# Cytochrome b6-f complex iron-sulfur subunit (VIT_19s0014g03850) in Vitis vinifera [A5BX41]

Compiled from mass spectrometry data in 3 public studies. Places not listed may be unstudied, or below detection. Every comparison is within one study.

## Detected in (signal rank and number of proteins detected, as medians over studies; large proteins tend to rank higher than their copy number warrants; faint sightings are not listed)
- leaf — no. 83 of 2900 (1 study)
- leaf (Vitis vinifera with Grapevine red blotch virus) — no. 100 of 3000 (1 study)
- young leaf (Vitis vinifera with Grapevine red blotch virus) — no. 93 of 2400 (1 study)
- young leaf — no. 96 of 2400 (1 study)
- leaf petiole (Vitis vinifera with Grapevine red blotch virus) — no. 670 of 4000 (1 study)
- leaf petiole — no. 680 of 3900 (1 study)
- berry skin — no. 620 of 1000 (1 study)
- berry skin (Vitis vinifera with Vitis berlandieri with Vitis riparia) — no. 680 of 1000 (1 study)
- berry mesocarp — no. 800 of 1400 (1 study)